Mamdc2 MAM domain-containing protein 2 in Mus musculus

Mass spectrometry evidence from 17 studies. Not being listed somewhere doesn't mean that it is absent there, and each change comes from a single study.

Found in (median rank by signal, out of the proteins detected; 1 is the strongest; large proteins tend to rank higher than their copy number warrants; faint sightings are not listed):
- cornea: no. 94 of 1000 (2 studies, 82 to 110)
- cornea (Mus musculus with Homo sapiens): no. 110 of 830 (1 study)
- thoracic aorta: no. 1500 of 7900 (1 study)
- aorta: no. 1200 of 4000 (2 studies, 1100 to 1200)
- tendon: no. 1400 of 2300 (1 study)
- lung: no. 3800 of 6600 (7 studies, 3200 to 4900)
- glomeruli: no. 6300 of 9700 (1 study)

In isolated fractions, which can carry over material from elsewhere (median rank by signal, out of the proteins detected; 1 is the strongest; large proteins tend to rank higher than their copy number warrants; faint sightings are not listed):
- lung, extracellular vesicles: no. 630 of 2600 (1 study)
- astrocytes, culture medium: no. 790 of 3400 (1 study)

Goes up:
- low-pain neuromas vs uninjured intact nerves, in sciatic nerve tissue of adult mice: 1.3× (n=6)